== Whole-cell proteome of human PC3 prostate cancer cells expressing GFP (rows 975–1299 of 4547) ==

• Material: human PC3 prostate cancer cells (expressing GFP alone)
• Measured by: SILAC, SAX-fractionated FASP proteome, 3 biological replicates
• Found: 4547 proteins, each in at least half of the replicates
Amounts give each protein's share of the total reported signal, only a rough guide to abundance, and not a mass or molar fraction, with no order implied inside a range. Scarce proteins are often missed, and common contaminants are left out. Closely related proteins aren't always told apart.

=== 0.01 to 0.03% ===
• ATP-binding cassette sub-family B member 6 (ABCB6) [Q9NP58]
• Putative protein-lysine deacylase ABHD14B (ABHD14B) [Q96IU4]
• 3-ketoacyl-CoA thiolase, peroxisomal (ACAA1) [P09110]
• Acetyl-CoA carboxylase 1 (ACACA) [Q13085]
• Golgi resident protein GCP60 (ACBD3) [Q9H3P7]
• Apoptotic chromatin condensation inducer in the nucleus (ACIN1) [Q9UKV3]
• Acyl-coenzyme A thioesterase 13 (ACOT13) [Q9NPJ3]
• Acyl-coenzyme A thioesterase 9, mitochondrial (ACOT9) [Q9Y305]
• Medium-chain acyl-CoA ligase ACSF2, mitochondrial (ACSF2) [Q96CM8]
• Actin-like protein 6A (ACTL6A) [O96019]
• Acireductone dioxygenase (ADI1) [Q9BV57]
• Mitochondrial inner membrane m-AAA protease component AFG3L2 (AFG3L2) [Q9Y4W6]
• Acylglycerol kinase, mitochondrial (AGK) [Q53H12]
• Protein AHNAK2 (AHNAK2) [Q8IVF2]
• Aminoacyl tRNA synthase complex-interacting multifunctional protein 2 (AIMP2) [Q13155]
• A-kinase anchor protein 12 (AKAP12) [Q02952]
• AP-1 complex subunit beta-1 (AP1B1) [Q10567]
• AP-2 complex subunit sigma (AP2S1) [P53680]
• AP-3 complex subunit beta-1 (AP3B1) [O00203]
• AP-3 complex subunit delta-1 (AP3D1) [O14617]
• DNA dC->dU-editing enzyme APOBEC-3C (APOBEC3C) [Q9NRW3]
• ADP-ribosylation factor 6 (ARF6) [P62330]
• Rho GTPase-activating protein 1 (ARHGAP1) [Q07960]
• Rho GTPase-activating protein 29 (ARHGAP29) [Q52LW3]
• ATP synthase F(0) complex subunit e, mitochondrial (ATP5ME) [P56385]
• ATP synthase F(0) complex subunit k, mitochondrial (ATP5MK) [Q96IX5]
• V-type proton ATPase subunit d 1 (ATP6V0D1) [P61421]
• V-type proton ATPase subunit B, brain isoform (ATP6V1B2) [P21281]
• V-type proton ATPase subunit E 1 (ATP6V1E1) [P36543]
• Ataxin-10 (ATXN10) [Q9UBB4]
• Ataxin-2-like protein (ATXN2L) [Q8WWM7]
• Beta-2-microglobulin (B2M) [P61769]
• BRCA2 and CDKN1A-interacting protein (BCCIP) [Q9P287]
• BolA-like protein 2 (BOLA2) [Q9H3K6]
• Ribosome biogenesis protein BOP1 (BOP1) [Q14137]
• BRO1 domain-containing protein BROX (BROX) [Q5VW32]
• UPF0696 protein C11orf68 (C11orf68) [Q9H3H3]
• Calcyphosin (CAPS) [Q13938]
• Histone-arginine methyltransferase CARM1 (CARM1) [Q86X55]
• Cysteine--tRNA ligase, cytoplasmic (CARS1) [P49589]
• Coiled-coil domain-containing protein 124 (CCDC124) [Q96CT7]
• Coiled-coil domain-containing protein 6 (CCDC6) [Q16204]
• CD44 antigen (CD44) [P16070]
• Leukocyte surface antigen CD47 (CD47) [Q08722]
• Cell division cycle 5-like protein (CDC5L) [Q99459]
• CUB domain-containing protein 1 (CDCP1) [Q9H5V8]
• Cyclin-dependent kinase 11B (CDK11B/CDK11A) [P21127]
• MICOS complex subunit MIC19 (CHCHD3) [Q9NX63]
• Chromodomain-helicase-DNA-binding protein 4 (CHD4) [Q14839]
• Calponin-2 (CNN2) [Q99439]
• CCR4-NOT transcription complex subunit 1 (CNOT1) [A5YKK6]
• Collagen alpha-2(VI) chain (COL6A2) [P12110]
• COP9 signalosome complex subunit 5 (COPS5) [Q92905]
• Cytochrome c oxidase subunit 6B1 (COX6B1) [P14854]
• Cytochrome c oxidase subunit 7A2, mitochondrial (COX7A2) [P14406]
• Casein kinase II subunit alpha' (CSNK2A2) [P19784]
• Casein kinase II subunit beta (CSNK2B) [P67870]
• Cysteine and glycine-rich protein 1 (CSRP1) [P21291]
• Lysosomal protective protein (CTSA) [P10619]
• Cathepsin B (CTSB) [P07858]
• Cullin-1 (CUL1) [Q13616]
• NADH-cytochrome b5 reductase 1 (CYB5R1) [Q9UHQ9]
• Cytoplasmic FMR1-interacting protein 1 (CYFIP1) [Q7L576]
• Dolichyl-diphosphooligosaccharide--protein glycosyltransferase subunit DAD1 (DAD1) [P61803]
• Small ribosomal subunit protein mS29 (DAP3) [P51398]
• Dynactin subunit 1 (DCTN1) [Q14203]
• Dynactin subunit 2 (DCTN2) [Q13561]
• DCN1-like protein 1 (DCUN1D1) [Q96GG9]
• Putative hydrolase DDAH2 (DDAH2) [O95865]
• H/ACA ribonucleoprotein complex subunit DKC1 (DKC1) [O60832]
• DnaJ homolog subfamily C member 8 (DNAJC8) [O75937]
• Dipeptidyl peptidase 9 (DPP9) [Q86TI2]
• Developmentally-regulated GTP-binding protein 1 (DRG1) [Q9Y295]
• Cytoplasmic dynein 1 intermediate chain 2 (DYNC1I2) [Q13409]
• Cytoplasmic dynein 1 light intermediate chain 1 (DYNC1LI1) [Q9Y6G9]
• Cytoplasmic dynein 1 light intermediate chain 2 (DYNC1LI2) [O43237]
• Dynein light chain 1, cytoplasmic (DYNLL1) [P63167]
• 3-beta-hydroxysteroid-Delta(8),Delta(7)-isomerase (EBP) [Q15125]
• Delta(3,5)-Delta(2,4)-dienoyl-CoA isomerase, mitochondrial (ECH1) [Q13011]
• Translation initiation factor eIF2B subunit alpha (EIF2B1) [Q14232]
• Eukaryotic translation initiation factor 3 subunit G (EIF3G) [O75821]
• Eukaryotic initiation factor 4A-II (EIF4A2) [Q14240]
• Eukaryotic translation initiation factor 5B (EIF5B) [O60841]
• ER membrane protein complex subunit 1 (EMC1) [Q8N766]
• Endoplasmic reticulum-Golgi intermediate compartment protein 1 (ERGIC1) [Q969X5]
• Endoplasmic reticulum-Golgi intermediate compartment protein 2 (ERGIC2) [Q96RQ1]
• Exonuclease 3'-5' domain-containing protein 2 (EXD2) [Q9NVH0]
• Fatty acid-binding protein, adipocyte (FABP4) [P15090]
• FAS-associated factor 2 (FAF2) [Q96CS3]
• Far upstream element-binding protein 1 (FUBP1) [Q96AE4]
• RNA-binding protein FUS (FUS) [P35637]
• Lysosomal alpha-glucosidase (GAA) [P10253]
• H/ACA ribonucleoprotein complex subunit 1 (GAR1) [Q9NY12]
• Non-lysosomal glucosylceramidase (GBA2) [Q9HCG7]
• Growth/differentiation factor 15 (GDF15) [Q99988]
• Elongation factor G, mitochondrial (GFM1) [Q96RP9]
• Mannose-1-phosphate guanylyltransferase catalytic subunit beta (GMPPB) [Q9Y5P6]
• Guanine nucleotide-binding protein G(s) subunit alpha isoforms short (GNAS) [P63092]
• Guanine nucleotide-binding protein G(I)/G(S)/G(T) subunit beta-1 (GNB1) [P62873]
• Guanine nucleotide-binding protein G(I)/G(S)/G(O) subunit gamma-12 (GNG12) [Q9UBI6]
• Glucosamine-6-phosphate deaminase 1 (GNPDA1) [P46926]
• N-acetylglucosamine-6-sulfatase (GNS) [P15586]
• Golgin subfamily A member 3 (GOLGA3) [Q08378]
• Vesicle transport protein GOT1B (GOLT1B) [Q9Y3E0]
• Golgi reassembly-stacking protein 2 (GORASP2) [Q9H8Y8]
• COP9 signalosome complex subunit 1 (GPS1) [Q13098]
• G-rich sequence factor 1 (GRSF1) [Q12849]
• GTP-binding protein 4 (GTPBP4) [Q9BZE4]
• Very-long-chain (3R)-3-hydroxyacyl-CoA dehydratase 3 (HACD3) [Q9P035]
• Hydroxyacyl-coenzyme A dehydrogenase, mitochondrial (HADH) [Q16836]
• Probable E3 ubiquitin-protein ligase HERC4 (HERC4) [Q5GLZ8]
• Hepatocyte growth factor-regulated tyrosine kinase substrate (HGS) [O14964]
• Hexokinase-2 (HK2) [P52789]
• High mobility group protein HMG-I/HMG-Y (HMGA1) [P17096]
• Heterogeneous nuclear ribonucleoprotein H2 (HNRNPH2) [P55795]
• 15-hydroxyprostaglandin dehydrogenase [NAD(+)] (HPGD) [P15428]
• Very-long-chain 3-oxoacyl-CoA reductase (HSD17B12) [Q53GQ0]
• Importin-4 (IPO4) [Q8TEX9]
• Isochorismatase domain-containing protein 1 (ISOC1) [Q96CN7]
• Isovaleryl-CoA dehydrogenase, mitochondrial (IVD) [P26440]
• KIF-binding protein (KIFBP) [Q96EK5]
• Importin subunit alpha-3 (KPNA4) [O00629]
• KRR1 small subunit processome component homolog (KRR1) [Q13601]
• La-related protein 1 (LARP1) [Q6PKG0]
• Prelamin-A/C (LMNA) [P02545]
• Alpha-2-macroglobulin receptor-associated protein (LRPAP1) [P30533]
• U6 snRNA-associated Sm-like protein LSm4 (LSM4) [Q9Y4Z0]
• Latexin (LXN) [Q9BS40]
• Mitogen-activated protein kinase 1 (MAPK1) [P28482]
• Myristoylated alanine-rich C-kinase substrate (MARCKS) [P29966]
• MARCKS-related protein (MARCKSL1) [P49006]
• Methionine adenosyltransferase 2 subunit beta (MAT2B) [Q9NZL9]
• Membrane-bound acylglycerophosphatidylinositol O-acyltransferase MBOAT7 (MBOAT7) [Q96N66]
• Glutathione S-transferase 3, mitochondrial (MGST3) [O14880]
• mRNA turnover protein 4 homolog (MRTO4) [Q9UKD2]
• DNA mismatch repair protein Msh2 (MSH2) [P43246]
• DNA mismatch repair protein Msh6 (MSH6) [P52701]
• Protein LYRIC (MTDH) [Q86UE4]
• MYG1 exonuclease (MYG1) [Q9HB07]
• N-acetyl-D-glucosamine kinase (NAGK) [Q9UJ70]
• NAD(P)H-hydrate epimerase (NAXE) [Q8NCW5]
• Protein NDRG1 (NDRG1) [Q92597]
• NADH dehydrogenase [ubiquinone] 1 subunit C2 (NDUFC2) [O95298]
• NADH dehydrogenase [ubiquinone] flavoprotein 1, mitochondrial (NDUFV1) [P49821]
• Neudesin (NENF) [Q9UMX5]
• 60S ribosomal export protein NMD3 (NMD3) [Q96D46]
• NAD(P) transhydrogenase, mitochondrial (NNT) [Q13423]
• 28S rRNA (cytosine(4447)-C(5))-methyltransferase (NOP2) [P46087]
• NPC intracellular cholesterol transporter 1 (NPC1) [O15118]
• NPC intracellular cholesterol transporter 2 (NPC2) [P61916]
• Sterol-4-alpha-carboxylate 3-dehydrogenase, decarboxylating (NSDHL) [Q15738]
• Nuclear ubiquitous casein and cyclin-dependent kinase substrate 1 (NUCKS1) [Q9H1E3]
• ADP-sugar pyrophosphatase (NUDT5) [Q9UKK9]
• Nuclear pore complex protein Nup133 (NUP133) [Q8WUM0]
• Nuclear pore complex protein Nup205 (NUP205) [Q92621]
• Nuclear pore complex protein Nup93 (NUP93) [Q8N1F7]
• Prolyl 3-hydroxylase 1 (P3H1) [Q32P28]
• 4'-phosphopantetheine phosphatase (PANK4) [Q9NVE7]
• Pannexin-1 (PANX1) [Q96RD7]
• Protein PBDC1 (PBDC1) [Q9BVG4]
• Programmed cell death protein 5 (PDCD5) [O14737]
• Astrocytic phosphoprotein PEA-15 (PEA15) [Q15121]
• ATP-dependent 6-phosphofructokinase, muscle type (PFKM) [P08237]
• Phosphopentomutase (PGM2) [Q96G03]
• Procollagen-lysine,2-oxoglutarate 5-dioxygenase 1 (PLOD1) [Q02809]
• Pyridoxine-5'-phosphate oxidase (PNPO) [Q9NVS9]
• GDP-fucose protein O-fucosyltransferase 1 (POFUT1) [Q9H488]
• Protein O-mannose kinase (POMK) [Q9H5K3]
• Serine/threonine-protein phosphatase PP1-alpha catalytic subunit (PPP1CA) [P62136]
• Serine/threonine-protein phosphatase PP1-beta catalytic subunit (PPP1CB) [P62140]
• Protein phosphatase 1 regulatory subunit 12A (PPP1R12A) [O14974]
• Serine/threonine-protein phosphatase 2A 56 kDa regulatory subunit epsilon isoform (PPP2R5E) [Q16537]
• Prolyl endopeptidase (PREP) [P48147]
• 5'-AMP-activated protein kinase catalytic subunit alpha-1 (PRKAA1) [Q13131]
• Protein arginine N-methyltransferase 5 (PRMT5) [O14744]
• Major prion protein (PRNP) [P04156]
• U4/U6 small nuclear ribonucleoprotein Prp31 (PRPF31) [Q8WWY3]
• Pre-mRNA-processing factor 40 homolog A (PRPF40A) [O75400]
• Pre-mRNA-processing factor 6 (PRPF6) [O94906]
• Protein PRRC1 (PRRC1) [Q96M27]
• Protein PRRC2C (PRRC2C) [Q9Y520]
• 26S proteasome non-ATPase regulatory subunit 10 (PSMD10) [O75832]
• 26S proteasome non-ATPase regulatory subunit 5 (PSMD5) [Q16401]
• 26S proteasome non-ATPase regulatory subunit 7 (PSMD7) [P51665]
• 26S proteasome non-ATPase regulatory subunit 9 (PSMD9) [O00233]
• Proteasome activator complex subunit 2 (PSME2) [Q9UL46]
• Proteasome assembly chaperone 1 (PSMG1) [O95456]
• Ras-related protein Rab-18 (RAB18) [Q9NP72]
• Ras-related C3 botulinum toxin substrate 1 (RAC1) [P63000]
• UV excision repair protein RAD23 homolog A (RAD23A) [P54725]
• E3 SUMO-protein ligase RanBP2 (RANBP2) [P49792]
• Ran-binding protein 3 (RANBP3) [Q9H6Z4]
• Ribonucleoprotein PTB-binding 1 (RAVER1) [Q8IY67]
• Histone-binding protein RBBP7 (RBBP7) [Q16576]
• RNA-binding protein 39 (RBM39) [Q14498]
• Regulator of chromosome condensation (RCC1) [P18754]
• Retinol dehydrogenase 11 (RDH11) [Q8TC12]
• Transcription factor p65 (RELA) [Q04206]
• Protein RER1 (RER1) [O15258]
• GTP-binding protein Rheb (RHEB) [Q15382]
• Transforming protein RhoA (RHOA) [P61586]
• E3 ubiquitin-protein ligase RNF213 (RNF213) [Q63HN8]
• Replication protein A 70 kDa DNA-binding subunit (RPA1) [P27694]
• Replication protein A 32 kDa subunit (RPA2) [P15927]
• Small ribosomal subunit protein uS8 (RPS15A) [P62244]
• Ribonucleoside-diphosphate reductase subunit M2 (RRM2) [P31350]
• Ribosomal L1 domain-containing protein 1 (RSL1D1) [O76021]
• Rotatin (RTTN) [Q86VV8]
• SUMO-activating enzyme subunit 1 (SAE1) [Q9UBE0]
• Sorting and assembly machinery component 50 homolog (SAMM50) [Q9Y512]
• Spliceosome associated factor 3, U4/U6 recycling protein (SART3) [Q15020]
• Secretory carrier-associated membrane protein 1 (SCAMP1) [O15126]
• Saccharopine dehydrogenase-like oxidoreductase (SCCPDH) [Q8NBX0]
• Protein scribble homolog (SCRIB) [Q14160]
• Succinate dehydrogenase [ubiquinone] iron-sulfur subunit, mitochondrial (SDHB) [P21912]
• Nucleoporin SEH1 (SEH1L) [Q96EE3]
• Septin-6 (SEPTIN6) [Q14141]
• Sideroflexin-3 (SFXN3) [Q9BWM7]
• Small glutamine-rich tetratricopeptide repeat-containing protein alpha (SGTA) [O43765]
• Superkiller complex protein 2 (SKIC2) [Q15477]
• SLC25A10 [B4DLN1]
• Mitochondrial 2-oxoglutarate/malate carrier protein (SLC25A11) [Q02978]
• Electrogenic aspartate/glutamate antiporter SLC25A13, mitochondrial (SLC25A13) [Q9UJS0]
• Mitochondrial adenyl nucleotide antiporter SLC25A24 (SLC25A24) [Q6NUK1]
• ADP/ATP translocase 1 (SLC25A4) [P12235]
• Structural maintenance of chromosomes flexible hinge domain-containing protein 1 (SMCHD1) [A6NHR9]
• Spermine synthase (SMS) [P52788]
• U1 small nuclear ribonucleoprotein A (SNRPA) [P09012]
• U2 small nuclear ribonucleoprotein A' (SNRPA1) [P09661]
• U1 small nuclear ribonucleoprotein C (SNRPC) [P09234]
• NHP2-like protein 1 (SNU13) [P55769]
• Superoxide dismutase [Mn], mitochondrial (SOD2) [P04179]
• Sequestosome-1 (SQSTM1) [Q13501]
• SRSF protein kinase 1 (SRPK1) [Q96SB4]
• Serine/arginine repetitive matrix protein 2 (SRRM2) [Q9UQ35]
• Serine/arginine-rich splicing factor 6 (SRSF6) [Q13247]
• Translocon-associated protein subunit alpha (SSR1) [P43307]
• Double-stranded RNA-binding protein Staufen homolog 1 (STAU1) [O95793]
• Stomatin-like protein 2, mitochondrial (STOML2) [Q9UJZ1]
• Syntaxin-binding protein 2 (STXBP2) [Q15833]
• Succinate--CoA ligase [ADP/GDP-forming] subunit alpha, mitochondrial (SUCLG1) [P53597]
• Protein SGT1 homolog (SUGT1) [Q9Y2Z0]
• Small ubiquitin-related modifier 1 (SUMO1) [P63165]
• Surfeit locus protein 4 (SURF4) [O15260]
• Transducin beta-like protein 2 (TBL2) [Q9Y4P3]
• Transcription elongation regulator 1 (TCERG1) [O14776]
• Mitochondrial import inner membrane translocase subunit Tim13 (TIMM13) [Q9Y5L4]
• TIP41-like protein (TIPRL) [O75663]
• Tight junction protein 1 (TJP1) [Q07157]
• Calcium load-activated calcium channel (TMCO1) [Q9UM00]
• Transmembrane emp24 domain-containing protein 2 (TMED2) [Q15363]
• Voltage-gated monoatomic cation channel TMEM109 (TMEM109) [Q9BVC6]
• Transmembrane protein 33 (TMEM33) [P57088]
• Transmembrane protein 70, mitochondrial (TMEM70) [Q9BUB7]
• Transportin-3 (TNPO3) [Q9Y5L0]
• DNA topoisomerase 2-beta (TOP2B) [Q02880]
• Translin-associated protein X (TSNAX) [Q99598]
• Tetratricopeptide repeat protein 1 (TTC1) [Q99614]
• Tubulin alpha-4A chain (TUBA4A) [P68366]
• Alpha-taxilin (TXLNA) [P40222]
• Thymidylate synthase (TYMS) [P04818]
• Ubiquitin-associated protein 2-like (UBAP2L) [Q14157]
• SUMO-conjugating enzyme UBC9 (UBE2I) [P63279]
• Ubiquitin-conjugating enzyme E2 K (UBE2K) [P61086]
• Uridine 5'-monophosphate synthase (UMPS) [P11172]
• Protein unc-45 homolog A (UNC45A) [Q9H3U1]
• Cytochrome b-c1 complex subunit 7 (UQCRB) [P14927]
• Cytochrome b-c1 complex subunit Rieske, mitochondrial (UQCRFS1/UQCRFS1P1) [P47985]
• Ubiquitin carboxyl-terminal hydrolase 9X (USP9X) [Q93008]
• Vacuolar protein sorting-associated protein 29 (VPS29) [Q9UBQ0]
• WD repeat and HMG-box DNA-binding protein 1 (WDHD1) [O75717]
• Ribosome biogenesis protein WDR12 (WDR12) [Q9GZL7]
• WD repeat-containing protein 36 (WDR36) [Q8NI36]
• Exportin-5 (XPO5) [Q9HAV4]
• Exportin-7 (XPO7) [Q9UIA9]
• BUB3-interacting and GLEBS motif-containing protein ZNF207 (ZNF207) [O43670]

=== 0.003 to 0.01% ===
• Acidic leucine-rich nuclear phosphoprotein 32 family member E (ANP32E) [Q9BTT0]
• AP-1 complex subunit mu-1 (AP1M1) [Q9BXS5]
• Asparagine synthetase [glutamine-hydrolyzing] (ASNS) [P08243]
• Calcium/calmodulin-dependent protein kinase type II subunit gamma (CAMK2G) [Q13555]
• Adenylyl cyclase-associated protein 2 (CAP2) [P40123]
• ATP-dependent RNA helicase DDX18 (DDX18) [Q9NVP1]
• ATP-dependent RNA helicase DDX19A (DDX19A/DDX19B) [Q9NUU7]
• Density-regulated protein (DENR) [O43583]
• Translation initiation factor eIF2B subunit delta (EIF2B4) [Q9UI10]
• Protein FAM50A (FAM50A) [Q14320]
• Mitochondrial fission 1 protein (FIS1) [Q9Y3D6]
• Peptidyl-prolyl cis-trans isomerase FKBP2 (FKBP2) [P26885]
• Ferritin heavy chain (FTH1) [P02794]
• Glutaredoxin-1 (GLRX) [P35754]
• Gelsolin (GSN) [P06396]
• Host cell factor 1 (HCFC1) [P51610]
• Heterogeneous nuclear ribonucleoprotein R (HNRNPR) [O43390]
• Immediate early response 3-interacting protein 1 (IER3IP1) [Q9Y5U9]
• 2-hydroxyacyl-CoA lyase 2 (ILVBL) [A1L0T0]
• U6 snRNA-associated Sm-like protein LSm2 (LSM2) [Q9Y333]
• Small ribosomal subunit protein uS9m (MRPS9) [P82933]
• Nuclear cap-binding protein subunit 1 (NCBP1) [Q09161]
• Nucleolar complex protein 2 homolog (NOC2L) [Q9Y3T9]
• Bifunctional 3'-phosphoadenosine 5'-phosphosulfate synthase 2 (PAPSS2) [O95340]
• Poly(rC)-binding protein 2 (PCBP2) [Q15366]
• Prefoldin subunit 1 (PFDN1) [O60925]
• Phosphoacetylglucosamine mutase (PGM3) [O95394]
• Glycerol-3-phosphate phosphatase (PGP) [A6NDG6]
• Mitochondrial-processing peptidase subunit alpha (PMPCA) [Q10713]
• Phosphomevalonate kinase (PMVK) [Q15126]
• Peptidyl-prolyl cis-trans isomerase-like 1 (PPIL1) [Q9Y3C6]
• Protein phosphatase methylesterase 1 (PPME1) [Q9Y570]
• U4/U6 small nuclear ribonucleoprotein Prp4 (PRPF4) [O43172]
• Proteasome activator complex subunit 3 (PSME3) [P61289]
• Focal adhesion kinase 1 (PTK2) [Q05397]
• Ras-related protein Rab-13 (RAB13) [P51153]
• Rho-associated protein kinase 2 (ROCK2) [O75116]
• Small nuclear ribonucleoprotein Sm D1 (SNRPD1) [P62314]
• Serine/arginine-rich splicing factor 5 (SRSF5) [Q13243]
• ATP-dependent RNA helicase SUPV3L1, mitochondrial (SUPV3L1) [Q8IYB8]
• Tropomodulin-3 (TMOD3) [Q9NYL9]
• Tensin-3 (TNS3) [Q68CZ2]
• Ubiquitin-conjugating enzyme E2 C (UBE2C) [O00762]
• Nucleolar transcription factor 1 (UBTF) [P17480]
• Cytochrome b-c1 complex subunit 9 (UQCR10) [Q9UDW1]
• Ubiquitin carboxyl-terminal hydrolase 7 (USP7) [Q93009]
• Vesicle-associated membrane protein 3 (VAMP3/VAMP2) [Q15836]
• Synaptobrevin homolog YKT6 (YKT6) [O15498]
• Zinc finger RNA-binding protein (ZFR) [Q96KR1]